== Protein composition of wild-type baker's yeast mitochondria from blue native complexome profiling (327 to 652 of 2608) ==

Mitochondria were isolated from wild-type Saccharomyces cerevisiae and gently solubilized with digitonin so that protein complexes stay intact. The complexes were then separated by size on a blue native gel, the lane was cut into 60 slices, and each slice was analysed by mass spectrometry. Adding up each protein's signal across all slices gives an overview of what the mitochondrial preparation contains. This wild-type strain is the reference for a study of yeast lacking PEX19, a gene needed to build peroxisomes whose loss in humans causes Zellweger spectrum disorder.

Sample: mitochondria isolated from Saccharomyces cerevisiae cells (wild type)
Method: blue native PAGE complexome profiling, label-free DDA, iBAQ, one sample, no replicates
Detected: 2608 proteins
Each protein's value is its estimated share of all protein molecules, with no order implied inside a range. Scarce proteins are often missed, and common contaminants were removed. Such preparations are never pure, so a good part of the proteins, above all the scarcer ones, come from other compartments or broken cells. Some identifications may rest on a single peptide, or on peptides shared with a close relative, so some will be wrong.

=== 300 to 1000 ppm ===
gene,name,usual_location
AAT2,"Aspartate aminotransferase, cytoplasmic",cytoplasm and peroxisome
ALT1,"Alanine aminotransferase, mitochondrial",mitochondrion
BIO2,"Biotin synthase, mitochondrial",mitochondrion
COA3,"Cytochrome c oxidase assembly factor 3, mitochondrial",mitochondrion
COF1,Cofilin,cytoplasm and cytoskeleton
COQ5,"2-methoxy-6-polyprenyl-1,4-benzoquinol methylase, mitochondrial",mitochondrion
EMP24,Endosomal protein P24B,endoplasmic reticulum and Golgi
FMC1,"ATP synthase assembly factor FMC1, mitochondrial",mitochondrion
GDH1,NADP-specific glutamate dehydrogenase 1,
GDI1,Rab GDP-dissociation inhibitor,cytoplasm
GTT1,Glutathione S-transferase 1,endoplasmic reticulum
HFD1,Fatty aldehyde dehydrogenase HFD1,lipid droplet and mitochondrion
LAP3,"Cysteine proteinase 1, mitochondrial",cytoplasm and mitochondrion
LAT1,"Dihydrolipoyllysine-residue acetyltransferase component of pyruvate dehydrogenase complex, mitochondrial",mitochondrion
MAE1,"NAD-dependent malic enzyme, mitochondrial",mitochondrion
MAM33,Mitochondrial acidic protein MAM33,mitochondrion
MDJ1,"DnaJ homolog 1, mitochondrial",mitochondrion
MET6,5-methyltetrahydropteroyltriglutamate--homocysteine methyltransferase,
MHR1,Large ribosomal subunit protein mL67,nucleus and mitochondrion
MIA40,Mitochondrial intermembrane space import and assembly protein 40,mitochondrion
MLS1,Malate synthase 1,peroxisome
MRP4,Small ribosomal subunit protein uS2m,mitochondrion
MRPL15,Large ribosomal subunit protein mL57,mitochondrion
MRPL19,Large ribosomal subunit protein uL11m,mitochondrion
MRPL38,Large ribosomal subunit protein uL14m,mitochondrion
MRPL49,Large ribosomal subunit protein bL21m,mitochondrion
MRPL6,Large ribosomal subunit protein uL6m,mitochondrion
MRPS12,Small ribosomal subunit protein uS12m,mitochondrion
MRPS35,Small ribosomal subunit protein mS45,mitochondrion
MRPS5,Small ribosomal subunit protein uS5m,mitochondrion
NAT2,Putative N-terminal acetyltransferase 2,cytoplasm
NCA2,Nuclear control of ATPase protein 2,mitochondrion
NFS1,"Cysteine desulfurase, mitochondrial",mitochondrion
OLA1,Obg-like ATPase 1,cytoplasm
PDA1,"Pyruvate dehydrogenase E1 component subunit alpha, mitochondrial",mitochondrion
PDI1,Protein disulfide-isomerase,endoplasmic reticulum
PET10,Protein PET10,lipid droplet and membrane
PNC1,Nicotinamidase,cytoplasm and nucleus
RDI1,Rho GDP-dissociation inhibitor,cytoplasm
RPL32,Large ribosomal subunit protein eL32,cytoplasm
RPP1A,Large ribosomal subunit protein P1A,cytoplasm
RPS23B,Small ribosomal subunit protein uS12B,cytoplasm
RSM10,Small ribosomal subunit protein uS10m,mitochondrion
RSM23,Small ribosomal subunit protein mS29,mitochondrion
RSM24,Small ribosomal subunit protein mS35,mitochondrion
SCO2,"Protein SCO2, mitochondrial",mitochondrion
SEC14,SEC14 cytosolic factor,Golgi and cytoplasm
SEC61,Protein transport protein SEC61,endoplasmic reticulum
SHR3,Secretory component protein SHR3,endoplasmic reticulum
SSS1,Protein transport protein SSS1,endoplasmic reticulum
STE24,CAAX prenyl protease 1,endoplasmic reticulum
TIM50,Mitochondrial import inner membrane translocase subunit TIM50,mitochondrion
TKL1,Transketolase 1,
TOM5,Mitochondrial import receptor subunit TOM5,mitochondrion
VMA4,V-type proton ATPase subunit E,vacuole
YDR381C-A,Uncharacterized mitochondrial outer membrane protein YDR381C-A,mitochondrion
YPR010C-A,UPF0495 protein YPR010C-A,cytoplasm and membrane
YPT7,Ypt/Rab-type GTPase YPT7,late endosome and vacuole
YTA12,Mitochondrial inner membrane m-AAA protease component YTA12,mitochondrion

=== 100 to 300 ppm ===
symbol,protein,usual_location
ACO2,"Homocitrate dehydratase, mitochondrial",mitochondrion
ACS2,Acetyl-coenzyme A synthetase 2,cytoplasm and nucleus
ADH2,Alcohol dehydrogenase 2,cytoplasm
ADO1,Adenosine kinase,
AFG1,Protein AFG1,
AFG3,Mitochondrial inner membrane m-AAA protease component YTA10,mitochondrion
AHA1,Hsp90 co-chaperone AHA1,cytoplasm
AIM18,"Altered inheritance of mitochondria protein 18, mitochondrial",mitochondrion
AIM36,"Altered inheritance of mitochondria protein 36, mitochondrial",mitochondrion
AIM46,"Altered inheritance of mitochondria protein 46, mitochondrial",mitochondrion
AIM9,"Altered inheritance of mitochondria protein 9, mitochondrial",mitochondrion
APE2,"Aminopeptidase 2, mitochondrial",periplasm and cytoplasm
ARA1,D-arabinose dehydrogenase [NAD(P)+] heavy chain,cytoplasm
ARF1,ADP-ribosylation factor 1,Golgi
ARG1,Argininosuccinate synthase,cytoplasm
ARG4,Argininosuccinate lyase,
ARG8,"Acetylornithine aminotransferase, mitochondrial",mitochondrion
ARO4,"Phospho-2-dehydro-3-deoxyheptonate aldolase, tyrosine-inhibited",
ARO9,Aromatic amino acid aminotransferase 2,cytoplasm
ATM1,"Iron-sulfur clusters transporter ATM1, mitochondrial",mitochondrion
ATP10,Mitochondrial ATPase complex subunit ATP10,mitochondrion
ATP11,"Protein ATP11, mitochondrial",mitochondrion
ATP12,"Protein ATP12, mitochondrial",mitochondrion
BCS1,Mitochondrial chaperone BCS1,mitochondrion
BFR1,Nuclear segregation protein BFR1,
BNA4,Kynurenine 3-monooxygenase,mitochondrion
CBR1,NADH-cytochrome b5 reductase 1,mitochondrion
CCP1,"Cytochrome c peroxidase, mitochondrial",mitochondrion
CDC42,Cell division control protein 42,cell membrane
CDS1,Phosphatidate cytidylyltransferase,endoplasmic reticulum and cytoplasmic vesicle
CHO1,CDP-diacylglycerol--serine O-phosphatidyltransferase,microsome membrane and endoplasmic reticulum
CIT3,"Citrate synthase 3, mitochondrial",mitochondrion
CMC2,COX assembly mitochondrial protein 2,mitochondrion
COA6,Cytochrome c oxidase assembly factor 6,cytoplasm and nucleus
COQ1,"Hexaprenyl pyrophosphate synthase, mitochondrial",mitochondrion
COX12,"Cytochrome c oxidase subunit 12, mitochondrial",mitochondrion
COX14,Cytochrome c oxidase assembly protein COX14,mitochondrion
COX20,"Cytochrome c oxidase assembly protein COX20, mitochondrial",mitochondrion
COX3,Cytochrome c oxidase subunit 3,mitochondrion
CPR5,Peptidyl-prolyl cis-trans isomerase D,endoplasmic reticulum
CYB5,Cytochrome b5,endoplasmic reticulum and microsome membrane
CYC3,Holocytochrome-c synthase,mitochondrion
CYM1,"Presequence protease, mitochondrial",mitochondrion
CYS4,Cystathionine beta-synthase,
CYT2,Holocytochrome-c1 synthase,mitochondrion
DPP1,Diacylglycerol pyrophosphate phosphatase 1,vacuole
DPS1,"Aspartate--tRNA ligase, cytoplasmic",cytoplasm
ECM19,Protein ECM19,mitochondrion
EFB1,Elongation factor 1-beta,
EGD1,Nascent polypeptide-associated complex subunit beta-1,cytoplasm and nucleus
EGD2,Nascent polypeptide-associated complex subunit alpha,cytoplasm and nucleus
ELO3,Fatty acid elongase 3,endoplasmic reticulum
EMC1,ER membrane protein complex subunit 1,endoplasmic reticulum
EMC5,ER membrane protein complex subunit 5,endoplasmic reticulum
ERG10,Acetyl-CoA acetyltransferase,cytoplasm and cytosol
ERG13,Hydroxymethylglutaryl-CoA synthase,
ERG20,Farnesyl pyrophosphate synthase,
ERG26,"Sterol-4-alpha-carboxylate 3-dehydrogenase ERG26, decarboxylating",endoplasmic reticulum
ERG27,3-keto-steroid reductase ERG27,endoplasmic reticulum and lipid droplet
ERP1,Protein ERP1,endoplasmic reticulum
ERP2,Protein ERP2,endoplasmic reticulum
ERV25,Endoplasmic reticulum vesicle protein 25,endoplasmic reticulum and Golgi
FMP25,"Protein FMP25, mitochondrial",mitochondrion
FMP46,"Putative redox protein FMP46, mitochondrial",mitochondrion
FPR1,FK506-binding protein 1,cytoplasm and mitochondrion
FSF1,Sideroflexin FSF1,mitochondrion
FSH1,Family of serine hydrolases 1,cytoplasm and nucleus
GAS1,"1,3-beta-glucanosyltransferase GAS1",cell membrane and secreted
GCV1,"Aminomethyltransferase, mitochondrial",mitochondrion
GDH2,NAD-specific glutamate dehydrogenase,
GEP7,"Genetic interactor of prohibitin 7, mitochondrial",mitochondrion
GLR1,Glutathione reductase,cytoplasm and nucleus
GND1,"6-phosphogluconate dehydrogenase, decarboxylating 1",cytoplasm
GPT2,Glycerol-3-phosphate O-acyltransferase 2,lipid droplet and endoplasmic reticulum
GRE3,NADPH-dependent aldose reductase GRE3,cytoplasm and nucleus
GRS1,"Glycine--tRNA ligase 1, mitochondrial",cytoplasm and mitochondrion
GRX1,Glutaredoxin-1,cytoplasm and nucleus
GRX5,"Monothiol glutaredoxin-5, mitochondrial",mitochondrion
GSF2,Glucose-signaling factor 2,endoplasmic reticulum
GSP1,GTP-binding nuclear protein GSP1/CNR1,nucleus
GUK1,Guanylate kinase,
HCH1,Hsp90 co-chaperone HCH1,cytoplasm and nucleus
HEM1,"5-aminolevulinate synthase, mitochondrial",mitochondrion
HMF1,Protein HMF1,cytoplasm and nucleus
HNT1,Adenosine 5'-monophosphoramidase HNT1,
HOM6,Homoserine dehydrogenase,
HSP104,Heat shock protein 104,cytoplasm and nucleus
HXK1,Hexokinase-1,
HXK2,Hexokinase-2,
HXT6,High-affinity hexose transporter HXT6,membrane
ICL2,Mitochondrial 2-methylisocitrate lyase ICL2,mitochondrion
IDP2,Isocitrate dehydrogenase [NADP] cytoplasmic,cytoplasm
IFA38,Very-long-chain 3-oxoacyl-CoA reductase,endoplasmic reticulum
IMD3,Inosine-5'-monophosphate dehydrogenase 3,cytoplasm
IMG2,Large ribosomal subunit protein mL49,mitochondrion
INA17,Inner membrane assembly complex subunit 17,mitochondrion
INH1,"F(1)-ATPase inhibitor IF(1), mitochondrial",mitochondrion
IPP1,Inorganic pyrophosphatase,cytoplasm
LCB1,Serine palmitoyltransferase 1,cytoplasm and endoplasmic reticulum
LCB2,Serine palmitoyltransferase 2,cytoplasm and endoplasmic reticulum
LEU1,3-isopropylmalate dehydratase,
LEU9,"2-isopropylmalate synthase 2, mitochondrial",mitochondrion
MAS1,Mitochondrial-processing peptidase subunit beta,mitochondrion
MAS2,Mitochondrial-processing peptidase subunit alpha,mitochondrion
MCY1,Putative mitochondrial cysteine synthase,mitochondrion
MDL2,"ATP-dependent permease MDL2, mitochondrial",mitochondrion
MGR1,Mitochondrial inner membrane i-AAA protease supercomplex subunit MGR1,mitochondrion
MGR3,Mitochondrial inner membrane i-AAA protease supercomplex subunit MGR3,mitochondrion
MIS1,"C-1-tetrahydrofolate synthase, mitochondrial",mitochondrion
MIX17,Mitochondrial intermembrane space cysteine motif-containing protein MIX17,mitochondrion
MPC1,Mitochondrial pyruvate carrier 1,mitochondrion
MPC2,Mitochondrial pyruvate carrier 2,mitochondrion
MPC3,Mitochondrial pyruvate carrier 3,mitochondrion
MPD2,Protein disulfide isomerase MPD2,endoplasmic reticulum
MPS3,Spindle pole body assembly component MPS3,nucleus and cytoplasm
MRP2,Small ribosomal subunit protein uS14m,mitochondrion
MRP20,Large ribosomal subunit protein uL23m,mitochondrion
MRP21,Small ribosomal subunit protein bS21m,mitochondrion
MRP49,Large ribosomal subunit protein mL61,mitochondrion
MRP7,Large ribosomal subunit protein bL27m,mitochondrion
MRP8,Uncharacterized protein MRP8,cytoplasm
MRPL1,Large ribosomal subunit protein uL1m,mitochondrion
MRPL11,Large ribosomal subunit protein uL10m,mitochondrion
MRPL13,Large ribosomal subunit protein mL50,mitochondrion
MRPL17,Large ribosomal subunit protein mL46,mitochondrion
MRPL22,Large ribosomal subunit protein uL22m,mitochondrion
MRPL23,Large ribosomal subunit protein uL13m,mitochondrion
MRPL24,Large ribosomal subunit protein bL28m,mitochondrion
MRPL25,Large ribosomal subunit protein mL59,mitochondrion
MRPL28,Large ribosomal subunit protein mL40,mitochondrion
MRPL3,Large ribosomal subunit protein mL44,mitochondrion
MRPL31,Large ribosomal subunit protein mL60,mitochondrion
MRPL32,Large ribosomal subunit protein bL32m,mitochondrion
MRPL35,Large ribosomal subunit protein mL38,mitochondrion
MRPL36,Large ribosomal subunit protein bL31m,mitochondrion
MRPL37,Large ribosomal subunit protein mL54,mitochondrion
MRPL4,Large ribosomal subunit protein uL29m,mitochondrion
MRPL40,Large ribosomal subunit protein uL24m,mitochondrion
MRPL44,Large ribosomal subunit protein mL53,mitochondrion
MRPL50,Large ribosomal subunit protein bL9m,mitochondrion
MRPL51,Large ribosomal subunit protein mL43,mitochondrion
MRPL7,Large ribosomal subunit protein uL5m,mitochondrion
MRPS18,Small ribosomal subunit protein uS11m,mitochondrion
MRPS8,Small ribosomal subunit protein uS8m,mitochondrion
MSC1,Meiotic sister chromatid recombination protein 1,
MSC6,"Meiotic sister-chromatid recombination protein 6, mitochondrial",mitochondrion
MSS116,"ATP-dependent RNA helicase MSS116, mitochondrial",mitochondrion
MTC3,"Maintenance of telomere capping protein 3, mitochondrial",mitochondrion
MZM1,"Mitochondrial zinc maintenance protein 1, mitochondrial",mitochondrion
NAM9,Small ribosomal subunit protein uS4m,mitochondrion
NCP1,NADPH--cytochrome P450 reductase,endoplasmic reticulum and mitochondrion
NHP6B,Non-histone chromosomal protein 6B,nucleus and chromosome
NTF2,Nuclear transport factor 2,cytoplasm
OMS1,"Methyltransferase OMS1, mitochondrial",mitochondrion
OPI3,Phosphatidyl-N-methylethanolamine N-methyltransferase,endoplasmic reticulum and mitochondrion
OSH7,Oxysterol-binding protein homolog 7,cytoplasm and cell membrane
OST1,Dolichyl-diphosphooligosaccharide--protein glycosyltransferase subunit 1,endoplasmic reticulum
OST3,Dolichyl-diphosphooligosaccharide--protein glycosyltransferase subunit 3,endoplasmic reticulum
OXA1,Mitochondrial inner membrane protein OXA1,mitochondrion
PAA1,Polyamine N-acetyltransferase 1,cytoplasm
PCK1,Phosphoenolpyruvate carboxykinase (ATP),
PDR16,Phosphatidylinositol transfer protein PDR16,lipid droplet and microsome membrane
PEP4,Saccharopepsin,vacuole
PFY1,Profilin,cytoplasm and cytoskeleton
PGM2,Phosphoglucomutase 2,cytoplasm
PHO86,Inorganic phosphate transporter PHO86,membrane
PHO88,SRP-independent targeting protein 3,endoplasmic reticulum and mitochondrion
PIM1,"Lon protease homolog, mitochondrial",mitochondrion
PMT1,Dolichyl-phosphate-mannose--protein mannosyltransferase 1,endoplasmic reticulum
PMT2,Dolichyl-phosphate-mannose--protein mannosyltransferase 2,endoplasmic reticulum
PMT4,Dolichyl-phosphate-mannose--protein mannosyltransferase 4,endoplasmic reticulum
POS5,"NADH kinase POS5, mitochondrial",mitochondrion
PPA2,"Inorganic pyrophosphatase, mitochondrial",mitochondrion
PSD1,"Phosphatidylserine decarboxylase proenzyme 1, mitochondrial",mitochondrion and lipid droplet
PUT1,"Proline dehydrogenase, mitochondrial",mitochondrion
RDL2,"Thiosulfate sulfurtransferase RDL2, mitochondrial",mitochondrion
RGI1,Respiratory growth induced protein 1,cell membrane
RMD9,"RNA-binding protein RMD9, mitochondrial",mitochondrion
RPL16B,Large ribosomal subunit protein uL13B,cytoplasm
RPL17B,Large ribosomal subunit protein uL22B,cytoplasm
RPL23B,Large ribosomal subunit protein uL14B,cytoplasm
RPL29,Large ribosomal subunit protein eL29,cytoplasm
RPL33A,Large ribosomal subunit protein eL33A,cytoplasm
RPP1B,Large ribosomal subunit protein P1B,cytoplasm
RPP2A,Large ribosomal subunit protein P2A,cytoplasm
RPP2B,Large ribosomal subunit protein P2B,cytoplasm
RPS1A,Small ribosomal subunit protein eS1A,cytoplasm
RPS2,Small ribosomal subunit protein uS5,cytoplasm and nucleus
RPS28A,Small ribosomal subunit protein eS28A,cytoplasm
RPS29A,Small ribosomal subunit protein uS14A,cytoplasm
RPS29B,Small ribosomal subunit protein uS14B,cytoplasm
RPS7B,Small ribosomal subunit protein eS7B,cytoplasm and nucleus
RRF1,"Ribosome-recycling factor, mitochondrial",mitochondrion
RSM28,Small ribosomal subunit protein mS46,mitochondrion
SAC1,Phosphatidylinositol-3-phosphatase SAC1,endoplasmic reticulum and Golgi
SAM2,S-adenosylmethionine synthase 2,
SAM35,Sorting assembly machinery 35 kDa subunit,mitochondrion
SAM37,Sorting assembly machinery 37 kDa subunit,mitochondrion
SAM50,Sorting assembly machinery 50 kDa subunit,mitochondrion
SBA1,Co-chaperone protein SBA1,
SCO1,"Protein SCO1, mitochondrial",mitochondrion
SCS2,Vesicle-associated membrane protein-associated protein SCS2,endoplasmic reticulum and nucleus
SDH5,"Succinate dehydrogenase assembly factor 2, mitochondrial",mitochondrion
SDH6,"Succinate dehydrogenase assembly factor 1, mitochondrial",mitochondrion
SDH7,"Succinate dehydrogenase assembly factor 3, mitochondrial",mitochondrion
SEC11,Signal peptidase complex catalytic subunit SEC11,endoplasmic reticulum
SEC17,Alpha-soluble NSF attachment protein,membrane
SEC53,Phosphomannomutase,cytoplasm
SEC63,Protein translocation protein SEC63,endoplasmic reticulum and nucleus
SES1,"Serine--tRNA ligase, cytoplasmic",cytoplasm and cytosol
SHE10,Outer spore wall assembly protein SHE10,mitochondrion
SHE9,"Sensitive to high expression protein 9, mitochondrial",mitochondrion
SPC1,Signal peptidase complex subunit 1,endoplasmic reticulum
SPC2,Signal peptidase complex subunit 2,endoplasmic reticulum
SPF1,Endoplasmic reticulum transmembrane helix translocase,endoplasmic reticulum
SSE1,Heat shock protein homolog SSE1,cytoplasm
SSH1,Sec sixty-one protein homolog,endoplasmic reticulum
SUI1,Eukaryotic translation initiation factor eIF-1,
SWP1,Dolichyl-diphosphooligosaccharide--protein glycosyltransferase subunit SWP1,endoplasmic reticulum
SWS2,Small ribosomal subunit protein uS13m,mitochondrion
TIM17,Mitochondrial import inner membrane translocase subunit TIM17,mitochondrion
TIM21,Mitochondrial import inner membrane translocase subunit TIM21,mitochondrion
TIM22,Mitochondrial import inner membrane translocase subunit TIM22,mitochondrion
TIM54,Mitochondrial import inner membrane translocase subunit TIM54,mitochondrion
TRR1,Thioredoxin reductase 1,cytoplasm and mitochondrion
TRX2,Thioredoxin-2,cytoplasm and Golgi
TRX3,"Thioredoxin-3, mitochondrial",mitochondrion
TSC13,Very-long-chain enoyl-CoA reductase,endoplasmic reticulum
TSL1,Trehalose synthase complex regulatory subunit TSL1,cytoplasm
VAC8,Vacuolar protein 8,vacuole
VAR1,Small ribosomal subunit protein uS3m,mitochondrion
VCX1,Vacuolar calcium ion transporter,vacuole
VMA1,V-type proton ATPase catalytic subunit A,vacuole
VMA5,V-type proton ATPase subunit C,vacuole
VMA7,V-type proton ATPase subunit F,vacuole
VMA8,V-type proton ATPase subunit D,vacuole
VPS1,Vacuolar protein sorting-associated protein 1,cytoplasm and cytoskeleton
VTC1,Vacuolar transporter chaperone complex subunit 1,vacuole and cytoplasm
WBP1,Dolichyl-diphosphooligosaccharide--protein glycosyltransferase subunit WBP1,endoplasmic reticulum
YBL039W-B,Uncharacterized protein YBL039W-B,
YBL059W,Uncharacterized protein YBL059W,mitochondrion
YBR255C-A,Uncharacterized protein YBR255C-A,membrane
YBT1,ATP-dependent bile acid permease,vacuole
YDL124W,NADPH-dependent alpha-keto amide reductase,cytoplasm and nucleus
YDR476C,Uncharacterized protein YDR476C,endoplasmic reticulum
YET1,Endoplasmic reticulum transmembrane protein 1,endoplasmic reticulum
YIM1,Protein YIM1,lipid droplet and mitochondrion
YJU3,Monoglyceride lipase,lipid droplet and cytoplasm
YKL065W-A,Uncharacterized protein YKL065W-A,endoplasmic reticulum and membrane
YKL100C,Probable intramembrane protease YKL100C,membrane and endoplasmic reticulum
YLH47,"LETM1 domain-containing protein YLH47, mitochondrial",mitochondrion
YMC1,Mitochondrial glycine transporter YMC1,mitochondrion
YME1,Mitochondrial inner membrane i-AAA protease supercomplex subunit YME1,mitochondrion
YML6,Large ribosomal subunit protein uL4m,mitochondrion
YMR099C,Glucose-6-phosphate 1-epimerase,
YNL115C,Uncharacterized vacuolar membrane protein YNL115C,vacuole
YNL134C,Uncharacterized protein YNL134C,
YNL208W,Uncharacterized protein YNL208W,mitochondrion
YNR021W,UPF0674 endoplasmic reticulum membrane protein YNR021W,endoplasmic reticulum
YNR040W,Uncharacterized protein YNR040W,
YPT1,GTP-binding protein YPT1,endoplasmic reticulum and Golgi
YPT32,GTP-binding protein YPT32/YPT11,Golgi
YPT52,GTP-binding protein YPT52,cell membrane and endoplasmic reticulum
YRA1,RNA annealing protein YRA1,nucleus
YRO2,Protein YRO2,membrane

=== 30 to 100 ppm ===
symbol,protein
FUR1,Uracil phosphoribosyltransferase
HEM2,Delta-aminolevulinic acid dehydratase